== PRKCD Protein kinase C delta type in Homo sapiens (entries 1 to 252 of 757) ==

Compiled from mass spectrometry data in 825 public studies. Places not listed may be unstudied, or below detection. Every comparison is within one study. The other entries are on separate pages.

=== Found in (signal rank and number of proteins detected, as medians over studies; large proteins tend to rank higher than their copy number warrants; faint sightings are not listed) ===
QH cells; rank 160 of 3500 (1 study)
MUTZ-3 cells; rank 210 of 4200 (1 study)
SK-MEL-239 cells; rank 280 of 4700 (1 study)
K029A cells; rank 350 of 6600 (1 study)
neutrophils; rank 310 of 3100 (4 studies, 250 to 670)
low-density neutrophils; rank 350 of 3200 (1 study)
SKM-1 cells; rank 500 of 6000 (1 study)
blood platelets; rank 330 of 2600 (4 studies, 160 to 500)
blood neutrophils; rank 410 of 3500 (10 studies, middle half 300 to 510)
TEX cells; rank 580 of 6800 (1 study)
bronchoalveolar lavage fluid; rank 480 of 4600 (1 study)
monocytes (Homo sapiens with Zika virus); rank 380 of 2800 (1 study)
urothelial cells; rank 620 of 7500 (1 study)
pleura; rank 590 of 5500 (1 study)
urothelial cells (Homo sapiens with BK polyomavirus); rank 700 of 7500 (1 study)
monocytes; rank 450 of 2900 (4 studies, 340 to 770)
U1 cells (Homo sapiens with Human immunodeficiency virus 1); rank 680 of 6400 (1 study)
THP-1 macrophages (Homo sapiens with Vaccinia virus); rank 730 of 7200 (1 study)
peripheral blood mononuclear cells; rank 670 of 5900 (5 studies, 540 to 1200)
HL-60 cells; rank 660 of 5700 (3 studies, 460 to 980)
renal proximal tubular epithelial cells; rank 780 of 7500 (1 study)
renal proximal tubular epithelial cells (Homo sapiens with BK polyomavirus); rank 790 of 7500 (1 study)
NCI-H929 cells; rank 860 of 8500 (1 study)
T2 cells; rank 640 of 4700 (1 study)
BT-20 cells; rank 730 of 6000 (2 studies, 450 to 1000)
platelets; rank 530 of 3100 (7 studies, 210 to 670)
iPSC-derived microglia; rank 660 of 4800 (4 studies, 230 to 1300)
MCF7 and T47D cells; rank 830 of 7400 (1 study)
sputum; rank 500 of 2600 (1 study)
MCF7-TR cells; rank 560 of 3100 (1 study)
uterine fluid; rank 500 of 2400 (1 study)
intermediate monocytes; rank 670 of 4100 (1 study)
THP-1 cells (Homo sapiens with Semliki Forest virus); rank 740 of 4900 (1 study)
hESC-derived organoids; rank 900 of 7200 (1 study)
MDA-MB-231-LM2 cells; rank 810 of 5600 (1 study)
NT2-D1 cells; rank 750 of 4800 (1 study)
NB4 cells; rank 770 of 4900 (2 studies, 700 to 850)
OCI-AML2 cells; rank 810 of 5200 (2 studies, 740 to 870)
PL-21 cells; rank 860 of 5700 (1 study)
SIG-M5 cells; rank 890 of 5800 (1 study)
peripheral blood leukemia cells; rank 880 of 5600 (3 studies, 830 to 1000)
iPSC-derived macrophages; rank 790 of 4500 (4 studies, 620 to 1500)
PLB-985 cells; rank 920 of 5900 (1 study)
monocyte-derived mature dendritic cells (Homo sapiens with Human alphaherpesvirus 1); rank 750 of 3900 (1 study)
mature monocyte-derived dendritic cells (Homo sapiens with human herpesvirus 1); rank 740 of 3800 (1 study)
mature monocyte-derived dendritic cells (Homo sapiens with human herpesvirus 2); rank 760 of 3800 (1 study)
OCI-AML3 cells; rank 810 of 4300 (3 studies, 600 to 1500)
EOL-1 cells; rank 950 of 5900 (1 study)
organotypic epidermis; rank 1000 of 6700 (1 study)
peripheral blood AML blasts; rank 940 of 5500 (1 study)
ML-2 cells; rank 970 of 5800 (1 study)
esophagus; rank 1000 of 5800 (3 studies, 200 to 2400)
prostate tumor orthograft (Homo sapiens with Mus musculus); rank 720 of 3000 (1 study)
AML blasts; rank 1000 of 5800 (2 studies, 890 to 1100)
monocyte-derived mature dendritic cells; rank 830 of 3900 (1 study)
THP-1 cells; rank 920 of 4600 (18 studies, middle half 560 to 1200)
RT-112 cells; rank 690 of 2600 (1 study)
monocyte-derived mature dendritic cells (Homo sapiens with Human alphaherpesvirus 2); rank 850 of 3900 (1 study)
KBM-7 cells; rank 1200 of 7500 (1 study)
JJN-3 cells; rank 1300 of 8400 (1 study)
THP-1 macrophages; rank 1000 of 5200 (8 studies, middle half 900 to 1400)
mature monocyte-derived dendritic cells; rank 870 of 3800 (1 study)
Mono-Mac-6 cells; rank 1100 of 6000 (1 study)
U937 cells; rank 1100 of 5400 (6 studies, 830 to 1400)
articular chondrocytes; rank 1300 of 7200 (1 study)
SK-BR-3 cells; rank 1100 of 5600 (3 studies, 75 to 1800)
HFFF-TERT fibroblasts (Homo sapiens with human cytomegalovirus); rank 1200 of 5800 (1 study)
microglia; rank 1300 of 7200 (1 study)
mammary epithelial and breast cancer cell lines; rank 1000 of 4300 (1 study)
macrophages; rank 920 of 3600 (2 studies, 890 to 960)
melanoma; rank 1300 of 7300 (3 studies, 940 to 2900)
SEM cells; rank 1400 of 8100 (1 study)
3D bone model; rank 910 of 3300 (1 study)
bone marrow plasma cells; rank 1100 of 4900 (2 studies, 200 to 2000)
MM6 cells; rank 1200 of 5900 (1 study)
monocyte-derived macrophages; rank 990 of 3900 (10 studies, middle half 640 to 1200)
leukocytes; rank 470 of 880 (1 study)
synovial membrane; rank 1300 of 7000 (1 study)
SD-1 cells; rank 1200 of 5700 (1 study)
pancreatic stroma; rank 1200 of 5300 (1 study)
intestinal organoid monolayers (Homo sapiens with microbial community); rank 1300 of 6300 (1 study)
skin-derived mast cells; rank 1100 of 4100 (1 study)
pelvis; rank 1300 of 5400 (1 study)
vertebra bone marrow; rank 1300 of 5400 (1 study)
nasal epithelium ALI culture; rank 1100 of 4300 (1 study)
AML cells; rank 1300 of 5800 (4 studies, 530 to 2000)
adipocytes; rank 1100 of 3700 (2 studies, 620 to 1500)
MV4-11 cells; rank 1400 of 6300 (6 studies, 900 to 1800)
iPSC-derived retinal pigment epithelium; rank 1600 of 7600 (1 study)
nasal epithelium ALI culture (Homo sapiens with Severe acute respiratory syndrome coronavirus 2); rank 1200 of 4300 (1 study)
lymphoblastoid cells; rank 1100 of 3600 (2 studies, 520 to 1700)
CD34+ hematopoietic stem/progenitor cells; rank 1500 of 7000 (1 study)
bone marrow leukemic blasts; rank 860 of 2200 (1 study)
bone marrow; rank 1100 of 3800 (2 studies, 1100 to 1200)
OCI-AML5 cells; rank 1400 of 5900 (1 study)
RC-K8 cells; rank 1700 of 7800 (1 study)
leukemic stem/progenitor cells; rank 1700 of 7800 (1 study)
sperm; rank 1300 of 5000 (5 studies, 280 to 2400)
SK-MEL-28 cells; rank 2000 of 11000 (1 study)
WM239A cells; rank 1600 of 7200 (1 study)
MD55A3 cells; rank 1700 of 7700 (1 study)
LNCaP cells; rank 1500 of 6100 (6 studies, 1200 to 2000)
cholangiocytes; rank 1700 of 7500 (1 study)
HFFF2 cells (Homo sapiens with Human betaherpesvirus 5); rank 1600 of 6800 (1 study)
A375 cells; rank 1500 of 6000 (13 studies, middle half 1000 to 1800)
breast; rank 1500 of 5900 (3 studies, 1200 to 2000)
gingival crevicular fluid; rank 600 of 880 (1 study)
MOLM-13 cells; rank 1800 of 7600 (2 studies, 1200 to 2300)
HSB-2 cells; rank 1200 of 3300 (1 study)
adrenal gland; rank 1600 of 6300 (3 studies, 1100 to 2000)
intervertebral disc (Homo sapiens with Mycobacterium tuberculosis); rank 760 of 1400 (1 study)
gingival crevicular fluid (Homo sapiens with microbial community); rank 1000 of 2500 (1 study)
mesangial cells; rank 1700 of 6800 (1 study)
vertebra; rank 1600 of 5700 (1 study)
MOLT-16 cells; rank 1200 of 3400 (1 study)
placenta barrier model; rank 1700 of 7000 (1 study)
HFFF-TERT fibroblasts (Homo sapiens with Human betaherpesvirus 5); rank 1700 of 7000 (2 studies, 1100 to 2300)
OECM-1 cells; rank 1700 of 6700 (1 study)
22Rv1 cells; rank 1600 of 6000 (5 studies, 810 to 2700)
prefrontal cortex; rank 1900 of 8500 (1 study)
prostate; rank 1400 of 4700 (2 studies, 1300 to 1500)
SNU-C5 cells (Homo sapiens with Escherichia coli); rank 2000 of 9100 (1 study)
acute myeloid leukemia cells; rank 1400 of 4300 (1 study)
Burkitt lymphoma tumor; rank 1500 of 4900 (1 study)
induced neurons; rank 1900 of 7800 (2 studies, 1700 to 2100)
pericytes; rank 1700 of 6500 (1 study)
metastatic pancreatic ductal adenocarcinoma tumor; rank 1800 of 7000 (1 study)
LN-229 cells; rank 1200 of 2900 (1 study)
urinary bladder; rank 1500 of 4600 (1 study)
SK-MEL-147 cells; rank 1900 of 8000 (1 study)
SNU-C5 cells; rank 1900 of 8000 (1 study)
fibroblasts (Homo sapiens with human cytomegalovirus); rank 1800 of 6600 (1 study)
gastric tumor tissue immune cells; rank 880 of 1600 (1 study)
MDA-MB-468 cells; rank 1800 of 6700 (3 studies, 840 to 3200)
thyroid gland; rank 1400 of 4100 (2 studies, 1400 to 1500)
HMy2.C1R cells; rank 2000 of 7700 (1 study)
midbrain organoids; rank 1800 of 6300 (1 study)
pelvis bone marrow; rank 1700 of 5500 (1 study)
NCI-H292 cells; rank 1000 of 2000 (1 study)
luminal progenitor cells; rank 1700 of 5800 (1 study)
gastric tumor tissue; rank 870 of 1500 (1 study)
HEL92.1.7 cells; rank 1700 of 5800 (1 study)
CD4+CCR6+ T cells; rank 1600 of 5000 (1 study)
craniopharyngioma; rank 1700 of 5300 (1 study)
subcutaneous adipose tissue; rank 1400 of 3900 (3 studies, 1300 to 2300)
blood serum; rank 830 of 1300 (1 study)
pancreatic tumor; rank 2100 of 8200 (2 studies, 1800 to 2400)
fibroblasts (Homo sapiens with Human betaherpesvirus 5); rank 1900 of 6900 (1 study)
tear fluid; rank 1200 of 2700 (6 studies, 670 to 1500)
MCF-7 cells; rank 1600 of 4600 (30 studies, middle half 1200 to 2000)
NALM-6 cells; rank 2100 of 8100 (1 study)
chronic lymphocytic leukemia cells; rank 1500 of 3800 (3 studies, 1300 to 2300)
HFFF-TERT fibroblasts; rank 2000 of 6900 (2 studies, 1300 to 2600)
HFFF2 cells; rank 1900 of 6700 (1 study)
1BR3-hTERT cells; rank 2000 of 7400 (1 study)
skeletal muscle; rank 1700 of 5100 (1 study)
sonicate fluid; rank 1300 of 2700 (1 study)
soleus muscle; rank 1800 of 5800 (1 study)
Calu-3 cells (Homo sapiens with Severe acute respiratory syndrome coronavirus 2); rank 2100 of 7400 (3 studies, 1600 to 4000)
HFFF-TERT fibroblasts (Homo sapiens with Vaccinia virus); rank 2000 of 6900 (2 studies, 1400 to 2700)
exocrine pancreas parenchyma; rank 1900 of 5900 (1 study)
THP-1 cells (Homo sapiens with Mycobacterium marinum); rank 1400 of 3100 (1 study)
MM.1S cells; rank 2100 of 6900 (4 studies, 1000 to 4300)
LS1034 cells; rank 2200 of 7900 (1 study)
tumor; rank 2000 of 6200 (1 study)
honeycomb cyst airway; rank 1500 of 3500 (1 study)
skin organoid epidermis; rank 2100 of 7100 (1 study)
Caco-2 cells; rank 2000 of 6000 (4 studies, 220 to 2700)
thrombus; rank 1200 of 2300 (1 study)
KG-1 cells; rank 2000 of 6000 (1 study)
VCaP cells; rank 2000 of 6300 (2 studies, 1800 to 2200)
thoracic aorta; rank 2100 of 6800 (1 study)
NCI-H660 cells; rank 2500 of 9500 (1 study)
adipose tissue mast cells; rank 1400 of 3000 (1 study)
lung; rank 2000 of 5800 (5 studies, 960 to 2100)
intestinal epithelial cell monolayers; rank 1900 of 5500 (1 study)
spleen; rank 1500 of 3200 (1 study)
ME-1 cells; rank 2000 of 5800 (1 study)
GSC456 glioblastoma stem cells; rank 2200 of 7000 (1 study)
drain fluid; rank 1000 of 1500 (1 study)
tonsil; rank 1900 of 5000 (1 study)
low-grade serous ovarian cancer cells; rank 1500 of 3400 (1 study)
skull; rank 1700 of 4200 (2 studies, 1700 to 1800)
NCI-H1975 cells; rank 2000 of 5500 (2 studies, 1700 to 2300)
mesenchymal stem cells; rank 2200 of 6900 (2 studies, 1900 to 2600)
MEL202 R625G-DEG cells; rank 2400 of 7900 (1 study)
OE33 cells; rank 1800 of 4600 (2 studies, 41 to 3600)
low-grade serous ovarian carcinoma cell lines; rank 2000 of 5500 (1 study)
air-liquid interface bronchial epithelial cultures (Homo sapiens with Rhinovirus C); rank 1200 of 1900 (1 study)
coronary artery smooth muscle cells; rank 1700 of 4000 (1 study)
NCI-H1568 cells; rank 2300 of 7200 (1 study)
pericytes (Homo sapiens with Human immunodeficiency virus 1 with Severe acute respiratory syndrome coronavirus 2); rank 2200 of 6500 (1 study)
A375R cells; rank 2100 of 5600 (1 study)
CHME3 cells; rank 1700 of 3800 (1 study)
skin mast cells; rank 1500 of 2900 (1 study)
enteroids; rank 2200 of 6300 (1 study)
KCNR cells; rank 2600 of 8700 (1 study)
iPSC-derived neurons; rank 2400 of 7500 (4 studies, 2000 to 4800)
ovarian tumor; rank 2400 of 7300 (3 studies, 1900 to 2500)
cultured breast cell line; rank 2300 of 6900 (1 study)
Flp-In T-REx 293 cells; rank 2600 of 8300 (1 study)
Caco-2 cells (Homo sapiens with Severe acute respiratory syndrome coronavirus 2); rank 2000 of 5200 (3 studies, 1800 to 2100)
RKO cells; rank 2200 of 5900 (7 studies, 1800 to 3000)
transplanted colon organoids; rank 2000 of 4700 (1 study)
exocrine pancreas; rank 2200 of 5800 (2 studies, 1200 to 3200)
SeAx cells; rank 1700 of 3500 (1 study)
circulating osteoprogenitor cells; rank 1600 of 2900 (1 study)
small airway; rank 1500 of 2600 (1 study)
semen; rank 1200 of 1800 (1 study)
kidney cortex; rank 2300 of 6200 (1 study)
pericytes (Homo sapiens with Severe acute respiratory syndrome coronavirus 2); rank 2400 of 6500 (1 study)
retinal pigment epithelium; rank 2500 of 7100 (1 study)
ovarian carcinoma; rank 1900 of 4400 (1 study)
SUM159PT cells; rank 2200 of 5600 (5 studies, 840 to 3100)
A-498 cells; rank 2500 of 7400 (1 study)
right atrium; rank 2100 of 5200 (2 studies, 1700 to 2600)
kidney tubulointerstitium; rank 2400 of 6800 (1 study)
colon goblet cells; rank 2400 of 6800 (1 study)
thyroid; rank 1300 of 1900 (1 study)
ARPE-19 cells; rank 2700 of 8300 (1 study)
liver metastasis; rank 2500 of 7000 (1 study)
T47D cells; rank 2200 of 5600 (5 studies, 950 to 2600)
skull bone marrow; rank 2000 of 4300 (1 study)
MCF10A cells; rank 2500 of 6800 (4 studies, 1000 to 3500)
colon; rank 2100 of 4600 (4 studies, 870 to 2700)
LM2 cells; rank 2600 of 7400 (1 study)
proximal tubular epithelial cells; rank 2400 of 6400 (1 study)
Ramos cells; rank 2100 of 4500 (5 studies, 1600 to 2800)
MDA-MB-231 cells; rank 2300 of 5700 (21 studies, middle half 2000 to 2800)
cerebral cortex; rank 2300 of 5600 (3 studies, 2000 to 3300)
visceral adipose tissue; rank 1500 of 2300 (1 study)
ileum; rank 1800 of 3500 (1 study)
cartilage chondrocytes; rank 1700 of 3100 (1 study)
AsPC-1 cells; rank 2300 of 5300 (2 studies, 1800 to 2700)
MDA-MB-415 cells; rank 2000 of 4000 (1 study)
left atrium; rank 2300 of 5300 (1 study)
SCaBER cells; rank 2300 of 5400 (1 study)
skin; rank 2200 of 4700 (5 studies, 1700 to 3300)
colorectal cancer organoids; rank 2500 of 6300 (2 studies, 1500 to 3500)
white matter; rank 2600 of 6900 (1 study)
ovary; rank 1900 of 3600 (2 studies, 1600 to 2300)
HCT116 cells; rank 2500 of 6100 (22 studies, middle half 2100 to 3100)
HPAC cells; rank 2500 of 6100 (1 study)
HT-29 cells; rank 2800 of 7500 (5 studies, 1200 to 3500)
jejunal enterocytes; rank 2500 of 6200 (1 study)
trophectoderm-like cells; rank 3000 of 8600 (1 study)
nasal mucosa; rank 2000 of 4000 (1 study)
OCI-Ly1 cells; rank 2900 of 7900 (1 study)
keratinocytes; rank 2300 of 4900 (1 study)
giant cell tumor of bone cells; rank 2700 of 7000 (1 study)
cultured cancer cells; rank 3000 of 8300 (1 study)
pancreatic duct-like organoids; rank 2300 of 5200 (2 studies, 2200 to 2500)